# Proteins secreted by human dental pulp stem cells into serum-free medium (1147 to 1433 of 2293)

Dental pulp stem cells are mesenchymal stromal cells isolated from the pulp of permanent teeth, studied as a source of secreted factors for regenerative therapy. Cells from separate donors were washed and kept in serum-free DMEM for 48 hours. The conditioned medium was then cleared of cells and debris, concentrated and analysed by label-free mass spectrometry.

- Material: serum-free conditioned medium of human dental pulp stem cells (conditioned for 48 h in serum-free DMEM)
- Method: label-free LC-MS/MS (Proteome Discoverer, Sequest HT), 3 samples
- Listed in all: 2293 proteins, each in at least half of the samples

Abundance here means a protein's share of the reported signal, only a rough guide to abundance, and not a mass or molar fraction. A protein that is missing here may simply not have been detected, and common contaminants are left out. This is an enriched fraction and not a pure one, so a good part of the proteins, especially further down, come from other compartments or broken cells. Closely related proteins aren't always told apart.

| gene name | name | amount (ppm) | known location |
| --- | --- | --- | --- |
| MYH10 | Myosin-10 | 24 | cell projection and lamellipodium |
| PPM1F | Protein phosphatase 1F | 23 |  |
| DENR | Density-regulated protein | 23 | cytoplasm |
| VPS35 | Vacuolar protein sorting-associated protein 35 | 23 | cytoplasm and membrane |
| ULBP2 | UL16-binding protein 2 | 23 | cell membrane and endoplasmic reticulum |
| VPS29 | Vacuolar protein sorting-associated protein 29 | 23 | cytoplasm and membrane |
| ALDH9A1 | 4-trimethylaminobutyraldehyde dehydrogenase | 23 | cytoplasm and cytosol |
| PALLD | Palladin | 23 | cytoplasm and cytoskeleton |
| LSM3 | U6 snRNA-associated Sm-like protein LSm3 | 23 | nucleus |
| MAN1B1 | Endoplasmic reticulum mannosyl-oligosaccharide 1,2-alpha-mannosidase | 23 | endoplasmic reticulum |
| DLST | Dihydrolipoyllysine-residue succinyltransferase component of 2-oxoglutarate dehydrogenase complex, mitochondrial | 23 | mitochondrion and nucleus |
| FKBP2 | Peptidyl-prolyl cis-trans isomerase FKBP2 | 23 | endoplasmic reticulum |
| FHL1 | Four and a half LIM domains protein 1 | 22 | cytoplasm and nucleus |
| GALM | Galactose mutarotase | 22 | cytoplasm |
| SRSF2 | Serine/arginine-rich splicing factor 2 | 22 | nucleus and nucleoplasm |
| PTGES3 | Prostaglandin E synthase 3 | 22 | cytoplasm |
| MAN2B2 | Epididymis-specific alpha-mannosidase | 22 | secreted |
| EIF5 | Eukaryotic translation initiation factor 5 | 22 | cytoplasm |
| MYCBP | c-Myc-binding protein | 22 | cytoplasm and nucleus |
| DDX17 | Probable ATP-dependent RNA helicase DDX17 | 22 | nucleus and nucleolus |
| DST | Dystonin | 22 | cytoplasm and cytoskeleton |
| CKB | Creatine kinase B-type | 22 | cytoplasm and cytosol |
| JAG1 | Protein jagged-1 | 22 | membrane and cell membrane |
| SERPINA3 | Alpha-1-antichymotrypsin | 22 | secreted |
| DTD1 | D-aminoacyl-tRNA deacylase 1 | 22 | nucleus and cytoplasm |
| PPP2CA | Serine/threonine-protein phosphatase 2A catalytic subunit alpha isoform | 22 | cytoplasm and nucleus |
| PPIL3 | Peptidyl-prolyl cis-trans isomerase-like 3 | 22 |  |
| DYNC1I2 | Cytoplasmic dynein 1 intermediate chain 2 | 22 | cytoplasm and cytoskeleton |
| TSNAX | Translin-associated protein X | 22 | cytoplasm and perinuclear region |
| PRKAR2A | cAMP-dependent protein kinase type II-alpha regulatory subunit | 22 | cytoplasm and cell membrane |
| PARVA | Alpha-parvin | 21 | cell junction and focal adhesion |
| SMARCC2 | SWI/SNF complex subunit SMARCC2 | 21 | nucleus |
| PCNP | PEST proteolytic signal-containing nuclear protein | 21 | nucleus |
| SF3B1 | Splicing factor 3B subunit 1 | 21 | nucleus |
| GCNT1 | Beta-1,3-galactosyl-O-glycosyl-glycoprotein beta-1,6-N-acetylglucosaminyltransferase | 21 | Golgi |
| RPS17 | Small ribosomal subunit protein eS17 | 21 | cytoplasm and nucleus |
| POFUT2 | GDP-fucose protein O-fucosyltransferase 2 | 21 | endoplasmic reticulum and Golgi |
| ASL | Argininosuccinate lyase | 21 |  |
| ENSEMBL:ENSBTAP00000033053 | (Bos taurus) 15 kDa protein | 21 |  |
| ENSEMBL:ENSBTAP00000025008 | (Bos taurus) hypothetical protein | 21 |  |
| VPS26A | Vacuolar protein sorting-associated protein 26A | 21 | cytoplasm and endosome membrane |
| LSM4 | U6 snRNA-associated Sm-like protein LSm4 | 21 | nucleus |
| BAG3 | BAG family molecular chaperone regulator 3 | 20 | nucleus and cytoplasm |
| OLFML2A | Olfactomedin-like protein 2A | 20 | secreted |
| SAE1 | SUMO-activating enzyme subunit 1 | 20 | nucleus |
| KISS1 | Metastasis-suppressor KiSS-1 | 20 | secreted |
| CLN5 | Bis(monoacylglycero)phosphate synthase CLN5 | 20 | lysosome and membrane |
| PICALM | Phosphatidylinositol-binding clathrin assembly protein | 20 | cell membrane and membrane |
| RAB7A | Ras-related protein Rab-7a | 20 | cytoplasmic vesicle and phagosome membrane |
| SF1 | Splicing factor 1 | 20 | nucleus |
| NEFM | Neurofilament medium polypeptide | 20 | cytoplasm and cytoskeleton |
| ADAM17 | Disintegrin and metalloproteinase domain-containing protein 17 | 20 | cell membrane |
| PTMA | Prothymosin alpha | 20 | nucleus |
| SNRPA | U1 small nuclear ribonucleoprotein A | 20 | nucleus |
| GSTM2 | Glutathione S-transferase Mu 2 | 20 | cytoplasm |
| MBTPS1 | Membrane-bound transcription factor site-1 protease | 20 | endoplasmic reticulum and Golgi |
| PABPC4 | Polyadenylate-binding protein 4 | 20 | cytoplasm |
| PGP | Glycerol-3-phosphate phosphatase | 20 |  |
| BLMH | Bleomycin hydrolase | 20 | cytoplasm and cytoplasmic granule |
| MSRA | Mitochondrial peptide methionine sulfoxide reductase | 20 | mitochondrion and cytoplasm |
| SELENOM | Selenoprotein M | 20 | cytoplasm and perinuclear region |
| XYLT2 | Xylosyltransferase 2 | 19 | Golgi and secreted |
| TNKS1BP1 | 182 kDa tankyrase-1-binding protein | 19 | nucleus and cytoplasm |
| ZNF207 | BUB3-interacting and GLEBS motif-containing protein ZNF207 | 19 | nucleus and chromosome |
| SERPINB8 | Serpin B8 | 19 | cytoplasm |
| TES | Testin | 19 | cytoplasm and cell junction |
| AP1G1 | AP-1 complex subunit gamma-1 | 19 | Golgi and cytoplasmic vesicle |
| GLRX | Glutaredoxin-1 | 19 | cytoplasm |
| CTNNB1 | Catenin beta-1 | 19 | cytoplasm and nucleus |
| HMBS | Porphobilinogen deaminase | 19 | cytoplasm and cytosol |
| CHORDC1 | Cysteine and histidine-rich domain-containing protein 1 | 19 |  |
| MAMDC2 | MAM domain-containing protein 2 | 19 | secreted and extracellular space |
| GRIPAP1 | GRIP1-associated protein 1 | 19 | early endosome membrane and recycling endosome membrane |
| SSRP1 | FACT complex subunit SSRP1 | 19 | nucleus and nucleolus |
| PCDHGA11 | Protocadherin gamma-A11 | 19 | cell membrane |
| PTPRF | Receptor-type tyrosine-protein phosphatase F | 19 | membrane |
| PDGFC | Platelet-derived growth factor C | 19 | cytoplasm and cytosol |
| PSMD5 | 26S proteasome non-ATPase regulatory subunit 5 | 19 |  |
| PABPN1 | Polyadenylate-binding protein 2 | 19 | nucleus and cytoplasm |
| PWP1 | Periodic tryptophan protein 1 homolog | 19 | nucleus and nucleolus |
| CA12 | Carbonic anhydrase 12 | 19 | membrane and cell membrane |
| ACO2 | Aconitate hydratase, mitochondrial | 18 | mitochondrion |
| LXN | Latexin | 18 | cytoplasm |
| RCN2 | Reticulocalbin-2 | 18 | endoplasmic reticulum |
| EGFR | Epidermal growth factor receptor | 18 | cell membrane and endoplasmic reticulum |
| PDLIM4 | PDZ and LIM domain protein 4 | 18 | cytoplasm and cytoskeleton |
| SIL1 | Nucleotide exchange factor SIL1 | 18 | endoplasmic reticulum |
| CST6 | Cystatin-M | 18 | secreted |
| NLN | Neurolysin, mitochondrial | 18 | mitochondrion and cytoplasm |
| PIN4 | Peptidyl-prolyl cis-trans isomerase NIMA-interacting 4 | 18 | nucleus and nucleolus |
| HNRNPUL2 | Heterogeneous nuclear ribonucleoprotein U-like protein 2 | 18 | nucleus |
| RPL34 | Large ribosomal subunit protein eL34 | 18 | cytoplasm and cytosol |
| SPATS2L | SPATS2-like protein | 18 | cytoplasm and nucleus |
| PPA2 | Inorganic pyrophosphatase 2, mitochondrial | 18 | mitochondrion |
| KPNA4 | Importin subunit alpha-3 | 18 | cytoplasm and nucleus |
| SHMT2 | Serine hydroxymethyltransferase, mitochondrial | 18 | mitochondrion and cytoplasm |
| EIF4A2 | Eukaryotic initiation factor 4A-II | 18 |  |
| ADD1 | Alpha-adducin | 18 | cytoplasm and cytoskeleton |
| ROCK2 | Rho-associated protein kinase 2 | 18 | cytoplasm and cell membrane |
| UGDH | UDP-glucose 6-dehydrogenase | 18 |  |
| HIBADH | 3-hydroxyisobutyrate dehydrogenase, mitochondrial | 18 | mitochondrion |
| SGCE | Epsilon-sarcoglycan | 18 | cell membrane and sarcolemma |
| TNXB | Tenascin-X | 18 | secreted and extracellular space |
| APOE | Apolipoprotein E | 18 | secreted and extracellular space |
| MMP19 | Matrix metalloproteinase-19 | 18 | secreted and extracellular space |
| SGTA | Small glutamine-rich tetratricopeptide repeat-containing protein alpha | 18 | cytoplasm and nucleus |
| USP7 | Ubiquitin carboxyl-terminal hydrolase 7 | 17 | nucleus and cytoplasm |
| DBNL | Drebrin-like protein | 17 | cytoplasm and cytoskeleton |
| HEBP1 | Heme-binding protein 1 | 17 | cytoplasm |
| NIF3L1 | NIF3-like protein 1 | 17 | cytoplasm and nucleus |
| CPNE1 | Copine-1 | 17 | nucleus and cytoplasm |
| RPL7 | Large ribosomal subunit protein uL30 | 17 | cytoplasm |
| NAGA | Alpha-N-acetylgalactosaminidase | 17 | lysosome |
| ECM2 | Extracellular matrix protein 2 | 17 | secreted and extracellular space |
| PGRMC1 | Membrane-associated progesterone receptor component 1 | 17 | microsome membrane and smooth endoplasmic reticulum membrane |
| PPP1R12A | Protein phosphatase 1 regulatory subunit 12A | 17 | cytoplasm and cytoskeleton |
| PPP1R7 | Protein phosphatase 1 regulatory subunit 7 | 17 | nucleus |
| ECI1 | Enoyl-CoA delta isomerase 1, mitochondrial | 17 | mitochondrion |
| PBDC1 | Protein PBDC1 | 17 |  |
| CKAP5 | Cytoskeleton-associated protein 5 | 17 | cytoplasm and cytoskeleton |
| BSG | Basigin | 17 | melanosome and cell membrane |
| LRRFIP2 | Leucine-rich repeat flightless-interacting protein 2 | 17 |  |
| TRIO | Triple functional domain protein | 16 | cytoplasm and cell projection |
| SRGAP2B | SLIT-ROBO Rho GTPase-activating protein 2B | 16 |  |
| RPS8 | Small ribosomal subunit protein eS8 | 16 | cytoplasm and membrane |
| SDC1 | Syndecan-1 | 16 | membrane and secreted |
| NPR3 | Atrial natriuretic peptide receptor 3 | 16 | cell membrane |
| LRPAP1 | Alpha-2-macroglobulin receptor-associated protein | 16 | rough endoplasmic reticulum lumen and endoplasmic reticulum |
| GRPEL1 | GrpE protein homolog 1, mitochondrial | 16 | mitochondrion |
| EPS15L1 | Epidermal growth factor receptor substrate 15-like 1 | 16 | cell membrane and nucleus |
| PSMD13 | 26S proteasome non-ATPase regulatory subunit 13 | 16 |  |
| RPL3 | Large ribosomal subunit protein uL3 | 16 | nucleus and nucleolus |
| NECTIN3 | Nectin-3 | 16 | cell membrane and postsynaptic cell membrane |
| METAP2 | Methionine aminopeptidase 2 | 16 | cytoplasm |
| TSG101 | Tumor susceptibility gene 101 protein | 16 | cytoplasm and early endosome membrane |
| VAPB | Vesicle-associated membrane protein-associated protein B/C | 16 | endoplasmic reticulum |
| SEC24C | Protein transport protein Sec24C | 16 | cytoplasmic vesicle and copii-coated vesicle membrane |
| UBLCP1 | Ubiquitin-like domain-containing CTD phosphatase 1 | 16 | nucleus |
| EFHD2 | EF-hand domain-containing protein D2 | 16 | membrane raft |
| GNG12 | Guanine nucleotide-binding protein G(I)/G(S)/G(O) subunit gamma-12 | 16 | cell membrane |
| TPST1 | Protein-tyrosine sulfotransferase 1 | 16 | Golgi |
| MDN1 | Midasin | 16 | nucleus and nucleolus |
| ADAM15 | Disintegrin and metalloproteinase domain-containing protein 15 | 16 | endomembrane system and cell junction |
| C1QTNF3 | Complement C1q tumor necrosis factor-related protein 3 | 16 | secreted |
| EIF3E | Eukaryotic translation initiation factor 3 subunit E | 16 | cytoplasm and nucleus |
| EML4 | Echinoderm microtubule-associated protein-like 4 | 16 | cytoplasm and cytoskeleton |
| RPL15 | Large ribosomal subunit protein eL15 | 16 | cytoplasm |
| DDX42 | ATP-dependent RNA helicase DDX42 | 16 | cytoplasm and nucleus |
| RTCB | RNA-splicing ligase RtcB homolog | 16 | nucleus and cytoplasm |
| CLIP1 | CAP-Gly domain-containing linker protein 1 | 16 | cytoplasm and cytoskeleton |
| LRSAM1 | E3 ubiquitin-protein ligase LRSAM1 | 15 | cytoplasm |
| DLG1 | Disks large homolog 1 | 15 | cell membrane and basolateral cell membrane |
| SRSF7 | Serine/arginine-rich splicing factor 7 | 15 | nucleus and cytoplasm |
| ARHGAP1 | Rho GTPase-activating protein 1 | 15 | cytoplasm |
| OXCT1 | Succinyl-CoA:3-ketoacid coenzyme A transferase 1, mitochondrial | 15 | mitochondrion |
| RPL26 | Large ribosomal subunit protein uL24 | 15 | cytoplasm |
| SCRN1 | Secernin-1 | 15 | cytoplasm |
| PCBD1 | Pterin-4-alpha-carbinolamine dehydratase | 15 | cytoplasm and nucleus |
| GORASP2 | Golgi reassembly-stacking protein 2 | 15 | Golgi and endoplasmic reticulum |
| SPTBN4 | Spectrin beta chain, non-erythrocytic 4 | 15 | cytoplasm and cytoskeleton |
| OSTF1 | Osteoclast-stimulating factor 1 | 15 | cytoplasm |
| XPNPEP1 | Xaa-Pro aminopeptidase 1 | 15 | cytoplasm and cytosol |
| NRG1 | Pro-neuregulin-1, membrane-bound isoform | 15 | cell membrane and secreted |
| SF3B4 | Splicing factor 3B subunit 4 | 15 | nucleus |
| OSMR | Oncostatin-M-specific receptor subunit beta | 15 | membrane |
| PPT1 | Palmitoyl-protein thioesterase 1 | 15 | lysosome and secreted |
| LSM1 | U6 snRNA-associated Sm-like protein LSm1 | 15 | cytoplasm and p-body |
| ANP32E | Acidic leucine-rich nuclear phosphoprotein 32 family member E | 15 | cytoplasm and nucleus |
| FSTL3 | Follistatin-related protein 3 | 15 | secreted and nucleus |
| TXN2 | Thioredoxin, mitochondrial | 15 | mitochondrion |
| CHD4 | Chromodomain-helicase-DNA-binding protein 4 | 15 | nucleus and cytoplasm |
| COPS7A | COP9 signalosome complex subunit 7a | 15 | cytoplasm and nucleus |
| CASK | Peripheral plasma membrane protein CASK | 15 | nucleus and cytoplasm |
| RPE | Ribulose-phosphate 3-epimerase | 15 |  |
| EIF1 | Eukaryotic translation initiation factor 1 | 15 | cytoplasm |
| CFI | Complement factor I | 15 | secreted and extracellular space |
| TCN2 | Transcobalamin-2 | 15 | secreted |
| PAFAH1B3 | Platelet-activating factor acetylhydrolase IB subunit alpha1 | 15 | cytoplasm |
| RMDN1 | Regulator of microtubule dynamics protein 1 | 15 | cytoplasm and cytoskeleton |
| DNM2 | Dynamin-2 | 15 | cytoplasm and cytoskeleton |
| NANS | N-acetylneuraminate-9-phosphate synthase | 15 |  |
| PPM1G | Protein phosphatase 1G | 15 | cytoplasm and membrane |
| RECQL | ATP-dependent DNA helicase Q1 | 15 | nucleus |
| CAVIN3 | Caveolae-associated protein 3 | 14 | cytoplasm and membrane |
| DNAJC9 | DnaJ homolog subfamily C member 9 | 14 | nucleus and cytoplasm |
| TNFAIP6 | Tumor necrosis factor-inducible gene 6 protein | 14 | secreted |
| RPL23A | Large ribosomal subunit protein uL23 | 14 | cytoplasm and nucleus |
| RPL35 | Large ribosomal subunit protein uL29 | 14 | cytoplasm |
| CARM1 | Histone-arginine methyltransferase CARM1 | 14 | nucleus and cytoplasm |
| TXNDC15 | Thioredoxin domain-containing protein 15 | 14 | cell projection and cilium membrane |
| COL11A1 | Collagen alpha-1(XI) chain | 14 | secreted and extracellular space |
| ASAH1 | Acid ceramidase | 14 | lysosome and secreted |
| PSMD12 | 26S proteasome non-ATPase regulatory subunit 12 | 14 |  |
| SRP14 | Signal recognition particle 14 kDa protein | 14 | cytoplasm |
| JPT2 | Jupiter microtubule associated homolog 2 | 14 | cytoplasm and nucleus |
| PSPH | Phosphoserine phosphatase | 14 | cytoplasm and cytosol |
| RPL14 | Large ribosomal subunit protein eL14 | 14 | cytoplasm |
| ARSB | Arylsulfatase B | 14 | lysosome and cell surface |
| SRSF3 | Serine/arginine-rich splicing factor 3 | 14 | nucleus and cytoplasm |
| ITGA4 | Integrin alpha-4 | 14 | membrane |
| MIX23 | Protein MIX23 | 14 |  |
| NOTCH3 | Neurogenic locus notch homolog protein 3 | 14 | cell membrane and nucleus |
| CFD | Complement factor D | 14 | secreted |
| RPL24 | Large ribosomal subunit protein eL24 | 14 | cytoplasm |
| IPO7 | Importin-7 | 14 | cytoplasm and nucleus |
| DNAJB11 | DnaJ homolog subfamily B member 11 | 14 | endoplasmic reticulum |
| HADH | Hydroxyacyl-coenzyme A dehydrogenase, mitochondrial | 14 | mitochondrion |
| PDCD6 | Programmed cell death protein 6 | 14 | endoplasmic reticulum and cytoplasmic vesicle |
| XPO1 | Exportin-1 | 14 | cytoplasm and nucleus |
| TNPO1 | Transportin-1 | 14 | cytoplasm and nucleus |
| MATR3 | Matrin-3 | 14 | nucleus |
| HDHD2 | Haloacid dehalogenase-like hydrolase domain-containing protein 2 | 14 |  |
| PDXK | Pyridoxal kinase | 14 | cytoplasm and cytosol |
| HNRNPH1 | Heterogeneous nuclear ribonucleoprotein H | 14 | nucleus and nucleoplasm |
| ATP6V1B2 | V-type proton ATPase subunit B, brain isoform | 13 | apical cell membrane and melanosome |
| LSM2 | U6 snRNA-associated Sm-like protein LSm2 | 13 | nucleus |
| ITPA | Inosine triphosphate pyrophosphatase | 13 | cytoplasm |
| FAM50A | Protein FAM50A | 13 | nucleus |
| SYNPO2 | Synaptopodin-2 | 13 | nucleus and cytoplasm |
| AP3B1 | AP-3 complex subunit beta-1 | 13 | cytoplasmic vesicle and clathrin-coated vesicle membrane |
| GGCT | Gamma-glutamylcyclotransferase | 13 |  |
| SECTM1 | Secreted and transmembrane protein 1 | 13 | cell membrane and secreted |
| PYCARD | Apoptosis-associated speck-like protein containing a CARD | 13 | cytoplasm and inflammasome |
| ABRACL | Costars family protein ABRACL | 13 |  |
| CCL2 | C-C motif chemokine 2 | 13 | secreted |
| DIAPH1 | Protein diaphanous homolog 1 | 13 | cell membrane and cell projection |
| HS3ST3A1 | Heparan sulfate glucosamine 3-O-sulfotransferase 3A1 | 13 | Golgi |
| TIMP3 | Metalloproteinase inhibitor 3 | 13 | secreted and extracellular space |
| TCEA1 | Transcription elongation factor A protein 1 | 13 | nucleus |
| HEG1 | Protein HEG homolog 1 | 13 | cell membrane and cell junction |
| RGS10 | Regulator of G-protein signaling 10 | 13 | cytoplasm and cytosol |
| RANBP3 | Ran-binding protein 3 | 13 | cytoplasm and nucleus |
| GNPNAT1 | Glucosamine 6-phosphate N-acetyltransferase | 13 | Golgi and endosome membrane |
| CAP2 | Adenylyl cyclase-associated protein 2 | 13 | cell membrane |
| CMBL | Carboxymethylenebutenolidase homolog | 13 | cytoplasm and cytosol |
| TARDBP | TAR DNA-binding protein 43 | 13 | nucleus and cytoplasm |
| TUBA4A | Tubulin alpha-4A chain | 13 | cytoplasm and cytoskeleton |
| HS6ST1 | Heparan-sulfate 6-O-sulfotransferase 1 | 13 | membrane |
| DHX15 | ATP-dependent RNA helicase DHX15 | 13 | nucleus and nucleolus |
| RPL31 | Large ribosomal subunit protein eL31 | 13 | cytoplasm |
| ZC3H15 | Zinc finger CCCH domain-containing protein 15 | 13 | cytoplasm and nucleus |
| SF3A2 | Splicing factor 3A subunit 2 | 13 | nucleus |
| COPS3 | COP9 signalosome complex subunit 3 | 13 | cytoplasm and nucleus |
| PML | Protein PML | 13 | nucleus and nucleoplasm |
| VTA1 | Vacuolar protein sorting-associated protein VTA1 homolog | 13 | cytoplasm and endosome membrane |
| LSM7 | U6 snRNA-associated Sm-like protein LSm7 | 13 | nucleus |
| P4HA2 | Prolyl 4-hydroxylase subunit alpha-2 | 13 | endoplasmic reticulum |
| HNRNPH3 | Heterogeneous nuclear ribonucleoprotein H3 | 13 | nucleus |
| DLAT | Dihydrolipoyllysine-residue acetyltransferase component of pyruvate dehydrogenase complex, mitochondrial | 13 | mitochondrion |
| MAPK14 | Mitogen-activated protein kinase 14 | 13 | cytoplasm and nucleus |
| SRSF6 | Serine/arginine-rich splicing factor 6 | 13 | nucleus |
| EIF1AX | Eukaryotic translation initiation factor 1A, X-chromosomal | 13 | cytoplasm |
| CD9 | CD9 antigen | 13 | cell membrane and membrane |
| PPME1 | Protein phosphatase methylesterase 1 | 13 |  |
| RAB23 | Ras-related protein Rab-23 | 12 | cell membrane and cytoplasm |
| ANTXR1 | Anthrax toxin receptor 1 | 12 | cell membrane and cell projection |
| CD55 | Complement decay-accelerating factor | 12 | cell membrane and secreted |
| PITHD1 | PITH domain-containing protein 1 | 12 | cytoplasm |
| HAGH | Hydroxyacylglutathione hydrolase, mitochondrial | 12 | mitochondrion and cytoplasm |
| CBR3 | Carbonyl reductase [NADPH] 3 | 12 | cytoplasm |
| HMGN1 | Non-histone chromosomal protein HMG-14 | 12 | nucleus and cytoplasm |
| JPT1 | Jupiter microtubule associated homolog 1 | 12 | nucleus and cytoplasm |
| ENG | Endoglin | 12 | cell membrane |
| G3BP2 | Ras GTPase-activating protein-binding protein 2 | 12 | cytoplasm and stress granule |
| CNN1 | Calponin-1 | 12 |  |
| THRAP3 | Thyroid hormone receptor-associated protein 3 | 12 | nucleus and nucleoplasm |
| RPL4 | Large ribosomal subunit protein uL4 | 12 | cytoplasm |
| KLC1 | Kinesin light chain 1 | 12 | cell projection and growth cone |
| THBS4 | Thrombospondin-4 | 12 | endoplasmic reticulum and sarcoplasmic reticulum |
| IST1 | IST1 homolog | 12 | cytoplasmic vesicle and cytoplasm |
| FAHD1 | Oxaloacetate tautomerase FAHD1, mitochondrial | 12 | mitochondrion and cytoplasm |
| CHSY3 | Chondroitin sulfate synthase 3 | 12 | Golgi |
| ADAMTS2 | A disintegrin and metalloproteinase with thrombospondin motifs 2 | 12 | secreted and extracellular space |
| CPE | Carboxypeptidase E | 12 | cytoplasmic vesicle and secretory vesicle |
| THSD4 | Thrombospondin type-1 domain-containing protein 4 | 12 | secreted and extracellular space |
| AP1M1 | AP-1 complex subunit mu-1 | 12 | Golgi and cytoplasmic vesicle |
| SCRG1 | Scrapie-responsive protein 1 | 12 | secreted |
| DYNC1LI2 | Cytoplasmic dynein 1 light intermediate chain 2 | 12 | cytoplasm and cytoskeleton |
| ERO1A | ERO1-like protein alpha | 12 | endoplasmic reticulum and Golgi |
| NRDC | Nardilysin | 12 | mitochondrion and cell projection |
| COPZ1 | Coatomer subunit zeta-1 | 12 | cytoplasm and Golgi |
| ETFB | Electron transfer flavoprotein subunit beta | 12 | mitochondrion |
| TJP1 | Tight junction protein 1 | 12 | cell membrane and cell junction |
| FZD7 | Frizzled-7 | 12 | cell membrane and endosome membrane |
| PITPNA | Phosphatidylinositol transfer protein alpha isoform | 12 | cytoplasm and nucleus |
| KPNA3 | Importin subunit alpha-4 | 12 | cytoplasm and nucleus |
| PSMB9 | Proteasome subunit beta type-9 | 12 | cytoplasm and nucleus |